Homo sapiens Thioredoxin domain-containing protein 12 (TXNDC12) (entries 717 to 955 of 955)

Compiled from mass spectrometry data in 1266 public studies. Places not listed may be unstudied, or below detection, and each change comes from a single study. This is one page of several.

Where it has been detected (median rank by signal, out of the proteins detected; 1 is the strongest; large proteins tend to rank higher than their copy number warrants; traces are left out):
- premotor cortex	rank 2300 of 3700 (1 study)
- pancreatic neuroendocrine neoplasm	rank 3300 of 7000 (1 study)
- K029A cells	rank 3200 of 6600 (1 study)
- kidney cortex	rank 3100 of 6200 (1 study)
- HLE-B3 cells	rank 2700 of 4600 (1 study)
- kidney tubules	rank 2800 of 5000 (1 study)
- skull bone marrow	rank 2700 of 4300 (1 study)
- JeKo-1 cells	rank 3100 of 5500 (1 study)
- heart	rank 2700 of 4200 (3 studies, 1900 to 2800)
- endothelial cells	rank 2700 of 4300 (1 study)
- pelvis bone marrow	rank 3100 of 5500 (1 study)
- bone marrow stromal stem cells	rank 2500 of 3700 (1 study)
- HCCLM3 cells	rank 3200 of 5800 (1 study)
- OCI-Ly1 cells	rank 3800 of 7900 (1 study)
- LM2 cells	rank 3600 of 7400 (1 study)
- kidney tubulointerstitium	rank 3500 of 6800 (1 study)
- pancreatic stroma	rank 3100 of 5300 (1 study)
- Burkitt lymphoma tumor	rank 3000 of 4900 (1 study)
- KBM-7 cells	rank 3800 of 7500 (1 study)
- pleura	rank 3300 of 5500 (1 study)
- stem cell-derived cerebral organoids	rank 3600 of 5600 (1 study)
- midbrain organoids	rank 4000 of 6300 (1 study)
- hippocampal graft (Homo sapiens with Mus musculus)	rank 4600 of 7600 (1 study)
- NCI-H929 cells	rank 4900 of 8500 (1 study)

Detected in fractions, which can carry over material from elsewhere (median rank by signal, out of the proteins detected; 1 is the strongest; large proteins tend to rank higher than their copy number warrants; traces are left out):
- K562 cells, mitochondria soluble fraction	rank 54 of 2200 (1 study)
- THP-1 macrophages, lipid droplets	rank 78 of 1600 (1 study)
- K562 cells, mitochondria	rank 160 of 3100 (1 study)
- NB-EBC1 cells, plasma membrane	rank 250 of 5000 (1 study)
- SW480 cells, culture medium	rank 250 of 5100 (1 study)
- IMR-5 cells, plasma membrane	rank 250 of 4500 (1 study)
- HEK293F cells, microsomes	rank 230 of 3500 (1 study)
- PC-3 cells, membranes	rank 300 of 4600 (1 study)
- SH-SY5Y cells, plasma membrane	rank 330 of 4600 (1 study)
- NGP cells, plasma membrane	rank 360 of 5500 (1 study)
- K562 cells, mitochondria insoluble fraction	rank 300 of 2700 (1 study)
- BxPC-3 cells, culture medium	rank 320 of 2600 (1 study)
- IMR-90 cells, soluble fraction	rank 540 of 7100 (1 study)
- NLF cells, plasma membrane	rank 420 of 4300 (1 study)
- engineered vascular tissue, soluble extract	rank 580 of 8100 (1 study)
- umbilical vein endothelial cells, mitochondria (Homo sapiens with Acinetobacter baumannii)	rank 330 of 2600 (1 study)
- NBL-S cells, plasma membrane	rank 480 of 4800 (1 study)
- 3D bone model, culture medium	rank 360 of 2300 (1 study)
- A549 cells, early endosomes (Homo sapiens with Influenza A virus)	rank 670 of 7400 (1 study)
- NCCIT cells, membranes	rank 460 of 3400 (1 study)
- pancreatic ductal adenocarcinoma cells, secretome	rank 450 of 3100 (1 study)
- HEK293T cells, REEP5-positive ER membrane vesicles	rank 490 of 3700 (1 study)
- A549 cells, late endosomes (Homo sapiens with Influenza A virus)	rank 700 of 7200 (1 study)
- DOK cells, migrasomes	rank 400 of 2300 (1 study)
- HEK293T cells, SEC61b-positive ER membrane vesicles	rank 350 of 1700 (1 study)
- HEK293 cells, mitochondria	rank 490 of 3100 (4 studies, 270 to 560)
- THP-1 cells, culture medium	rank 400 of 2000 (1 study)
- ASC52telo cells, extracellular vesicles	rank 570 of 3700 (1 study)
- glioblastoma cells, mitochondria-associated membranes	rank 850 of 7500 (1 study)
- N/TERT keratinocytes, cell surface	rank 520 of 2800 (1 study)
- HEK293 cells, soluble fraction	rank 650 of 4300 (1 study)
- brain microvascular endothelial cells, culture medium	rank 420 of 1700 (1 study)
- BJ fibroblasts, protein aggregates	rank 410 of 1500 (1 study)
- LS1034 cells, culture medium	rank 810 of 5700 (1 study)
- T128 cells, cell surface	rank 570 of 2800 (1 study)
- colorectal cancer cell lines, culture medium	rank 690 of 4100 (1 study)
- pancreatic cancer cell lines, cell surface	rank 660 of 3600 (1 study)
- HCT116 cells, membranes	rank 680 of 3800 (1 study)
- neuroblastoma xenograft, plasma membrane	rank 730 of 4300 (1 study)
- SH-SY5Y cells, extracellular neuromelanin-like granules	rank 490 of 1900 (1 study)
- colorectal cancer organoids, culture medium	rank 700 of 3700 (1 study)
- foreskin fibroblasts, cytoplasm	rank 900 of 5900 (1 study)
- lung cancer cell lines, culture medium	rank 790 of 4100 (1 study)
- cancer-associated fibroblasts, culture medium	rank 800 of 4100 (1 study)
- HEK293T cells, mitochondria	rank 670 of 2900 (1 study)
- HEK293F cells, cytoplasm	rank 1000 of 5700 (1 study)
- HCT116 cells, cytoplasm	rank 750 of 3000 (2 studies, 710 to 780)
- fibroblasts, mitochondria-enriched membranes	rank 760 of 3100 (1 study)
- HCT116 cells, culture medium	rank 680 of 2500 (1 study)
- HEK293 cells, nucleoplasm	rank 890 of 4000 (1 study)
- Kelly cells, plasma membrane	rank 830 of 3400 (1 study)
- MDA-MB-231 cells, membranes	rank 950 of 4300 (1 study)
- SK-N-BE(2)-C cells, plasma membrane	rank 1000 of 4900 (1 study)
- HAP1 cells, mitochondria	rank 770 of 2700 (1 study)
- fibroblasts, organelles	rank 1200 of 6700 (1 study)
- BLaER1 cells, chromatin	rank 1000 of 4800 (1 study)
- iPSC-derived astrocytes, culture medium	rank 860 of 3100 (1 study)
- SK-N-AS cells, plasma membrane	rank 1000 of 4400 (1 study)
- U2OS cells, mitochondria-enriched membranes	rank 1000 of 3900 (1 study)
- fibroblasts, organelles (Homo sapiens with Murine respirovirus)	rank 1300 of 6700 (1 study)
- pancreatic cancer cell lines, culture medium	rank 1100 of 4100 (1 study)
- retina, lysis buffer extract	rank 1100 of 4400 (1 study)
- metastatic melanoma tissue, extracellular vesicles	rank 1300 of 6000 (1 study)
- HEK293 cells, cytosol	rank 1000 of 3500 (1 study)
- fibroblasts, nucleus	rank 1600 of 6600 (1 study)
- fibroblasts, nucleus (Homo sapiens with Murine respirovirus)	rank 1700 of 6600 (1 study)

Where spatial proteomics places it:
- endoplasmic reticulum	U2OS cells, Flp-In 293 cells, MRC-5 cells, fibroblasts, HFFF2 cells, liver, HEK293 cells, SGBS adipocytes, THP-1 cells, iNeurons, CFBE41o- cells, A549 cells

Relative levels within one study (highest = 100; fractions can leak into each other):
- HBMEC/ciB cells crude membranes 100, hCMEC/D3 cells crude membranes 77, HBMEC/ciB cells plasma membrane 71, hCMEC/D3 cells plasma membrane 48
- BT-549 cells 100, HCC1569 cells 92, HCC70 cells 78, HCC1187 cells 70, down to LCC2 cells 52
- CAL-51 cells 100, MDA-MB-157 cells 55, SUM149PT cells 54, HCC1143 cells 53, down to HCC1419 cells 41
- BT-549 cells 100, MDA-MB-468 cells 75, SUM185PE cells 70, HCC1937 cells 68, down to HCC2157 cells 41
- HT-29 cells 100, induced pluripotent stem cells 80, RKO cells 54
- SUP-B15 cells cell surface 100, BV-173 cells cell surface 77, SEM cells cell surface 32, TOM-1 cells cell surface 22, down to BEL-1 cells cell surface 16
- SET-2 cells 100, HL-60 cells 85, NB4 cells 82, THP-1 cells 70, down to SIG-M5 cells 25
- RPMI-7951 cells 100, A375 cells 83, SK-MEL-3 cells 70, G-361 cells 63, down to SK-MEL-1 cells 28
- KYSE-270 cells 100, SU.86.86 cells 75, COR-L24 cells 38, TT cells 25
- fractions of trophectoderm stem cells: whole 100, extracellular vesicles 44
- SK-N-AS cells 100, CAL-33 cells 66, Jurkat cells 46, HEK293T cells 43
- U2OS cells 100, RPE1 cells 85, HCT116 cells 83, HEK293T cells 54
- SNU-387 cells 100, SNU-182 cells 85, Hep3B cells 69, HLE cells 68, down to HuH-1 cells 36
- NCI-H2030 cells 100, A431 cells 99, BLM cells 96, LPS141 cells 93, down to Jurkat cells 41
- colorectal cancer cell lines culture medium 100, lung cancer cell lines culture medium 80, cancer-associated fibroblasts culture medium 80, pancreatic cancer cell lines culture medium 56
- Panc 10.05 cells 100, SW1990 cells 48, AsPC-1 cells 38, PANC-1 cells 31, down to MIA PaCa-2 cells 16
- SNU-387 cells 100, SNU-182 cells 84, PH5CH-LTm cells 83, PH5CM-LTb1 cells 76, down to HuH-1 cells 36
- KURAMOCHI cells 100, CaOV3 cells 94, A2780 cells 89, OVSAHO cells 77, down to NIH:OVCAR-3 cells 34
- fractions of neural stem cells: whole 100, cytosol 88, nucleus 29
- BT-549 cells 100, MCF10A cells 65, MDA-MB-231 cells 35
- fractions of HEK293T cells: REEP5-positive ER membrane vesicles 100, microsomes 17, whole 11
- fractions of HEK293T cells: SEC61b-positive ER membrane vesicles 100, microsomes 24, whole 12
- fractions of MDA-MB-231 cells: motile vesicles 100, large extracellular vesicles 52, blebbisomes 45, small extracellular vesicles 3

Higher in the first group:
- PRDX6 knockdown vs control siRNA, both with 4 Gy ionizing radiation, in human A549 lung carcinoma cells: 1.6× (n=3)
- 24 h after induction vs uninduced, both DMSO vehicle, in chromatin fraction of human BLaER1 cells: 1.6× (n=3)
- COVID-19 patients vs healthy controls, in high-abundance-protein-depleted serum from adult humans: 1.3× (n=7)
- STM METTL3 inhibitor vs DMSO, in cultured human cells: 1.5× (n=4)
- GTPBP8 knockout vs wild type, in mitochondria isolated from human HEK293 cells: 2× (n=3)
- 14 days on 2D polystyrene vs day 0, in CD34-positive hematopoietic stem cells from mobilized peripheral blood of healthy donors, expanded in vitro: 1.9× (n=4)
- 14 days on 3D PDMS scaffolds vs day 0, in CD34-positive hematopoietic stem cells from mobilized peripheral blood of healthy donors, expanded in vitro: 1.8× (n=4)
- venetoclax-azacitidine resistant subline vs parental, in human HL-60 acute myeloid leukemia cells: 1.5× (n=4)
- Torin2 (24 h) vs DMSO, in human HMC3 microglial cells: 1.5× (n=3)
- Inflachromene (5 days) vs untreated, in proliferative early-passage human IMR90 lung fibroblasts: 1.5× (n=3)
- ATG12 knockout vs wild type, in human H9 embryonic stem cell-derived induced neurons at day 20 of differentiation: 1.4× (n=4)
- iPSC 201B7 vs parental dermal fibroblasts, in human induced pluripotent stem cells 201B7 vs human dermal fibroblasts HDF1388 in culture: 1.5× (n=3)
- JC polyomavirus infection (day 14) vs mock infection, in small extracellular vesicles from the supernatant of human iPSC-derived astrocytes: 2.1× (n=4)
- JC polyomavirus infection (day 21) vs mock infection, in small extracellular vesicles from the supernatant of human iPSC-derived astrocytes: 2.1× (n=4)
- JC polyomavirus infection (day 28) vs mock infection, in small extracellular vesicles from the supernatant of human iPSC-derived astrocytes: 2.4× (n=4)
- day 7 of differentiation vs day 0 iPSCs, in human Ff-I01 iPSCs differentiated into hepatocyte-like cells in 2D culture: 2.1× (n=3)
- day 9 of differentiation vs day 0 iPSCs, in human Ff-I01 iPSCs differentiated into hepatocyte-like cells in 2D culture: 1.7× (n=3)
- day 11 of differentiation vs day 0 iPSCs, in human Ff-I01 iPSCs differentiated into hepatocyte-like cells in 2D culture: 1.7× (n=3)
- day 13 of differentiation vs day 0 iPSCs, in human Ff-I01 iPSCs differentiated into hepatocyte-like cells in 2D culture: 1.7× (n=3); this study has 2 more such comparisons
- chronic BRAF-inhibitor resistant vs parental, both DMSO-treated, in human K029A melanoma cells: 2.2× (n=3)
- hepatocellular carcinoma tumor vs adjacent non-tumorous liver, in immune cell-depleted cell pellets (tumor, hepatocyte and stromal cells) from liver tissue of patients with hepatocellular carcinoma: 1.7× (n=29)
- free fatty acids vs normal medium, in 3D primary human hepatocyte liver spheroids: 2.3× (n=6)
- compound T (48 h) vs DMSO, in human LNCaP cells: 1.5× (n=3)
- doxycycline-induced EWSR1-FLI1 knockdown vs untreated, in human MHH-ES-1 Ewing sarcoma cells with doxycycline-inducible EWSR1-FLI1 shRNA: 1.9× (n=3)
- E14 (1 µM, 18 h) vs DMSO, in human MM.1S multiple myeloma cells: 1.7× (n=4)
- interferon gamma (M1 polarisation) vs M-CSF-only control, in surface proteins of human monocyte-derived macrophages differentiated in culture from CD14+ blood monocytes: 1.8× (n=2)
- signet ring carcinoma cells vs non-cancerous epithelial cells, in laser-microdissected cells from formalin-fixed prostate tissue of a patient with signet ring cell carcinoma: 1.7× (n=3)
- olaparib plus abiraterone (24 h) vs untreated, in patient-derived organoids from metastatic prostate cancer (line B110L): 1.9× (n=2)
- palbociclib alone (enlarged) vs palbociclib plus Torin1 for 6 days, in human RPE1 cells arrested in G1 with palbociclib: 1.4× (n=3)
- retinoic acid then retinoic acid plus TPA in 10% FBS for 6 days vs undifferentiated, in human SH-SY5Y neuroblastoma cells: 1.5× (n=3)
- early-onset Alzheimer's disease vs age-matched cognitively unimpaired younger controls, in post-mortem middle temporal lobe grey matter from human donors: 1.6× (n=11)
- 20 nm ammonium gold nanoparticles (15 µg/mL, 24 h) vs untreated, in undifferentiated human THP-1 monocytic cells: 1.6× (n=3)
- Semliki Forest virus infection vs mock, in human THP-1 cells: 1.5× (n=4)
- MVA infection (12 h) vs mock-infected (12 h), in PMA-differentiated human THP-1 macrophages: 1.4× (n=2)
- MVA infection with cytosine arabinoside (12 h) vs mock-infected (12 h), in PMA-differentiated human THP-1 macrophages: 1.3× (n=2)
- temozolomide for 6 days vs untreated, in human U251 glioblastoma cells under continuous temozolomide treatment: 2.2× (n=5)
- temozolomide for 10 days vs untreated, in human U251 glioblastoma cells under continuous temozolomide treatment: 1.7× (n=5)
- RAD23B siRNA vs non-targeting control siRNA, in etoposide-induced senescent cells, in human WI-38 fibroblasts made senescent by etoposide treatment: 1.5× (n=4)

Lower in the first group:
- development group (neonates and infants) vs children and adults, in brain microvessels isolated from post-mortem human cortex: 3.1× (n=10)
- day 43 vs day 0 of differentiation, in human cerebral organoids derived from stem cells: 1.3× (n=4)
- day 70 vs day 0 of differentiation, in human cerebral organoids derived from stem cells: 1.6× (n=4)
- day 120 vs day 0 of differentiation, in human cerebral organoids derived from stem cells: 1.5× (n=4)
- cortical organoids (IDMA medium) vs undifferentiated iPSCs, in 10-week cortical organoids differentiated from human induced pluripotent stem cells vs human induced pluripotent stem cells (UCLiOO017-A-1 line): 2.3× (n=3)
- cortical organoids (BrainPhys medium) vs undifferentiated iPSCs, in 10-week cortical organoids differentiated from human induced pluripotent stem cells vs human induced pluripotent stem cells (UCLiOO017-A-1 line): 2.2× (n=3)
- Torin vs DMSO, in cultured human cells (FamC set): 1.4× (n=4)
- 14 days of differentiation (PBS) vs undifferentiated, in human neural stem cells differentiated in culture for 14 days vs human neural stem cells in culture: 2.1× (n=3)
- rosiglitazone vs solvent control, in adipocytes differentiated in culture from stromal vascular fraction cells of human subcutaneous adipose tissue: 1.6× (n=7)
- CSC-enriched spheroids in serum-free 3D culture vs adherent parental cells in serum-containing medium, in human HCT116 colorectal cancer cells: 2.7× (n=3)
- MRPS27 knockout vs wild type, in human HEK293 cells: 1.7× (n=4)
- MG132 vs DMSO in complete medium, in human HEK293T cells: 1.5× (n=4)
- MG132 vs DMSO in cysteine-free medium, in human HEK293T cells: 1.6× (n=4)
- 5 uM alpha-amanitin (24 h) vs DMSO control, in secretome (conditioned medium) of human Huh-7 cells: 1.3× (n=2)
- Ngn2-induced neurons (18 days) vs hiPSCs, in human hiPSC-derived Ngn2-induced neurons vs human hiPSCs: 4.1× (n=2)
- day 4 vs day 0 of neuronal differentiation, in H9 human embryonic stem cells differentiating into induced neurons by NGN2 induction: 1.4× (n=2)
- day 10 vs day 0 of neuronal differentiation, in H9 human embryonic stem cells differentiating into induced neurons by NGN2 induction: 1.4× (n=2)
- day 12 vs day 0 of neuronal differentiation, in H9 human embryonic stem cells differentiating into induced neurons by NGN2 induction: 1.7× (n=2)
- 9 days of differentiation vs undifferentiated iPSCs, in human iPSC-derived NGN2-induced glial-free excitatory neurons (igNeurons) differentiated from iPSCs: 1.9× (n=3)
- day 15 vs day 9 of differentiation, in human iPSC-derived NGN2-induced glial-free excitatory neurons (igNeurons) differentiated from iPSCs: 1.8× (n=3)
- day 40 neurons vs undifferentiated iPSCs, in human iPSC-derived NGN2-induced glial-free excitatory neurons (igNeurons) differentiated from iPSCs: 2.5× (n=3)
- day 7 of neuronal induction vs undifferentiated iPSCs, in human iPSC-derived cells carrying doxycycline-inducible NGN2, cultured feeder-free: 2.1× (n=3)
- day 14 of neuronal induction vs undifferentiated iPSCs, in human iPSC-derived cells carrying doxycycline-inducible NGN2, cultured feeder-free: 2.4× (n=3)
- day 60 vs day 5 of maturation, wild type, in human iPSC-derived cardiomyocytes: 1.9× (n=3)
- passage 0 vs day 17 of differentiation, in human induced pluripotent stem cells differentiated into keratinocytes in culture: 2.2× (n=5)
- day 7 of neuronal differentiation vs undifferentiated iPSCs, in human KOLF2.1J iPSCs differentiated into neurons in culture: 2.9× (n=5)
- day 10 of neuronal differentiation vs undifferentiated iPSCs, in human KOLF2.1J iPSCs differentiated into neurons in culture: 2.3× (n=5)
- day 28 of neuronal differentiation vs undifferentiated iPSCs, in human KOLF2.1J iPSCs differentiated into neurons in culture: 3.5× (n=5)
- differentiation day 3 (72 h) vs proliferating myoblasts (day -1), in immortalized human KM155C25 skeletal muscle satellite cells: 1.3× (n=3)
- differentiation day 4 (96 h) vs proliferating myoblasts (day -1), in immortalized human KM155C25 skeletal muscle satellite cells: 1.3× (n=3)
- MDA-MB-231 triple-negative breast cancer cells vs non-tumorigenic MCF-10A cells, in human MDA-MB-231 breast cancer cells vs human MCF-10A breast epithelial cells: 1.8× (n=9)
- radioresistant vs parental (radiosensitive), in human MDA-MB-231 triple-negative breast cancer cells: 2× (n=3)
- day 21 neural stem cells vs day 0 iPSCs, in 3D neural stem cell spheroids derived from human SBAD2 iPSCs by neural induction vs human SBAD2 induced pluripotent stem cells: 1.5× (n=5)
- day 18 vs day 0 of neuronal induction, 2D culture, in human ReNcell neural stem cells differentiated into neurons: 1.4× (n=2)
- differentiated vs undifferentiated, wild type, in human SH-SY5Y neuroblastoma cells: 1.6× (n=3)
- 2 days after wounding vs 1 day after wounding, in full-thickness skin biopsies from leg wounds of healthy older adults: 1.5× (n=14)
- 500 nM decitabine vs untreated, in human SKOV3-IP1 ovarian cancer cells: 1.7× (n=3)
- leiomyosarcoma vs undifferentiated pleomorphic sarcoma, in formalin-fixed paraffin-embedded soft tissue sarcoma tumours from patients: 1.6× (n=10)
- TNF plus cycloheximide (24 h) vs before treatment, in culture supernatant of human THP-1 cells: 1.7× (n=4)
- M1 polarisation (IFN-γ and LPS) vs unpolarised M0, in serum-free conditioned medium from PMA-differentiated human THP-1 macrophages: quantified only in M0 (n=3)
- reconditioning with whole blood vs decellularized, in tissue-engineered human veins: 1.3× (n=15)

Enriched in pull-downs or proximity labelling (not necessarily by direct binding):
- TMEM192-HA Lyso-IP of wild type cells vs cells without HA tag, in anti-HA Lyso-IP from human ARPE19 cells: 3.5× (n=4)
- IL-12alpha co-IP vs empty vector, both UV-irradiated, in co-immunoprecipitates from transfected human cells: 2.5× (n=3)
- IL-23alpha co-IP vs empty vector, both UV-irradiated, in co-immunoprecipitates from transfected human cells: 4.2× (n=3)
- FLAG-HCK pull-down vs empty vector pull-down, in anti-FLAG pull-downs from human HCT116 cells: 3.5× (n=6)
- COX4-FLAG pull-down vs untagged control, in anti-FLAG pull-downs from human HEK293 cells: 2.3× (n=3)
- hydroxylamine-treated (S-palmitoylated protein enrichment) vs no hydroxylamine control, in acyl-biotin exchange streptavidin pull-downs from human HEK293 cells: quantified only in hydroxylamine (n=4)
- anti-TOMM20 antibody vs control IgG, in antibody-guided proximity-labeling pull-downs from human HEK293T cells: 7.4× (n=3)
- N3pSof probe (200 µM) vs DMSO, in probe-labelled protein enrichments from human HEK293T cells: 3.7× (n=4)
- FLAG-HCK pull-down vs empty vector pull-down, in anti-FLAG pull-downs from human HKE3 cells: 3× (n=6)
- WEL028 (1 µM, 48 h) probe pull-down vs DMSO vehicle, FES S700C knock-in, in WEL028 probe streptavidin pull-downs from human HL-60 cells differentiated towards macrophages with PMA (16 nM, 48 h): quantified only in S700C WEL028 (n=3)
- MMH2-Biotin probe pull-down vs DMSO, in streptavidin pull-downs from K562 cell lysate: quantified only in MMH2-Biotin (n=4)
- 673A-MA probe pull-down vs DMSO no-probe control, in streptavidin pull-downs from human cells with doxycycline-induced NRAS Q61R expression after 14 days of senescence induction: 12× (n=4)
- GFP-LEO1 pull-down vs blocked beads, untreated cells, in GFP-Trap pull-downs from human RPE1-hTERT cells expressing GFP-LEO1: 4.3× (n=4)
- GFP-LEO1 pull-down vs blocked beads, UV-irradiated cells, in GFP-Trap pull-downs from human RPE1-hTERT cells expressing GFP-LEO1: 3.3× (n=4)
- HA-FLAG-CCNF pull-down vs HA-FLAG-TBC1D7 pull-down, in anti-HA pull-downs from human SH-SY5Y cells stably expressing HA-FLAG-tagged proteins: 5.5× (n=3)
- NS2A BioID vs negative control, in BioID proximity-labelled proteins from human T-REx HEK293 cells: 7.3× (n=3)
- NS4B BioID vs negative control, in BioID proximity-labelled proteins from human T-REx HEK293 cells: 12× (n=4)

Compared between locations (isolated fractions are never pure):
- membrane/organelle fraction vs cytosol, resting cells, in Homo sapiens CD4+ T cells: 2.5× higher (n=3)
- isolated cerebral vessels vs bulk cortical tissue, in cortical brain tissue of healthy adult humans: 4.1× higher (n=4)
- nucleus vs cytoplasm in mock-infected cells, in Homo sapiens cultured cells: 13× lower (n=4)
- cultured fibroblasts vs cultured keratinocytes, in Homo sapiens: 4.3× higher (n=5)
- nuclear vs cytoplasmic fraction, mock-infected, in Homo sapiens foreskin fibroblasts: 6.5× lower (n=3)
- HBMEC/ciB vs hCMEC/D3 plasma membrane, in Homo sapiens plasma membrane: 1.5× higher (n=3)
- plasma membrane vs crude membrane in hCMEC/D3 cells, in Homo sapiens hCMEC/D3 cells: 1.7× lower (n=3)
- nuclear fraction vs cytoplasmic fraction, in Homo sapiens HEK293F cells: quantified only in cytoplasm input (n=4)
- microsomes vs cell lysate, in human HEK293T cells expressing cleavable epitope-tagged REEP5: 1.5× higher (n=3)
- microsomes vs cell lysate, in human HEK293T cells expressing cleavable epitope-tagged SEC61b: 1.8× higher (n=3)
- HUVECs vs iPSCs, in Homo sapiens: 2.5× lower (n=3)
- KURAMOCHI vs NIHOVCAR3 cells, in Homo sapiens: 2.9× higher (n=6)
- liver sinusoidal endothelial cells vs hepatocytes, in Homo sapiens: 1.8× lower (n=3)
- MoVes vs small EVs, in extracellular vesicles from human MDA-MB-231 breast cancer cells: 38× higher (n=3)
- nucleus vs whole cell input, in human neural stem cells: 3.3× lower (n=4)
- nucleus vs cytosol, in human neural stem cells: 3.1× lower (n=4)
- hSYN1::dTomato+ neurons vs SOX2::EGFP+ progenitors at day 40, in Homo sapiens: 1.7× lower (n=3)
- hSYN1::dTomato+ neurons vs SOX2::EGFP+ progenitors at day 60, in Homo sapiens: 1.7× lower (n=3)
- hSYN1::dTomato+ neurons vs SOX2::EGFP+ progenitors at day 90, in Homo sapiens: 1.7× lower (n=3)
- hSYN1::dTomato+ neurons vs SOX2::EGFP+ progenitors at day 120, in Homo sapiens: 1.6× lower (n=3)
- islets vs exocrine tissue, non-pregnant, in Homo sapiens: 2.1× lower (n=6)
- PC3 vs 22RV1 cells, both vehicle controls in full medium, in Homo sapiens: 2.2× lower (n=2)
- RKO cells vs iPSCs, in Homo sapiens: 1.5× lower (n=3)
- skull vs pelvis, in Homo sapiens: 1.5× lower (n=15)
- skull vs vertebra, in Homo sapiens: 1.6× lower (n=15)
- large extracellular vesicles vs cell lysate, in human SW620 colorectal cancer cells: 2.5× lower (n=3)
- extracellular vesicles vs whole cell lysate, in Homo sapiens trophectoderm stem cells: 2.1× lower (n=6)
- whole adipose tissue vs stromal vascular fraction, in Homo sapiens: 1.7× lower (n=7)

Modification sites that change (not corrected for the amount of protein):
- K70 acetylation (O95881): HDAC3 knockout with catalytically inactive HDAC3 vs wild type, in human HAP1 cells: 1.6× higher (n=3)